fkr-2, FK506-binding protein 1A in Neurospora crassa [P20080]

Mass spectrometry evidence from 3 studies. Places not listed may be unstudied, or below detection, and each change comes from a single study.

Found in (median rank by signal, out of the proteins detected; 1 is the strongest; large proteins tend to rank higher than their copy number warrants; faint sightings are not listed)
conidia [rank 140 of 3600 (1 study)]
mycelium [rank 240 of 3600 (1 study)]
cultured cells [rank 310 of 3200 (2 studies, 300 to 320)]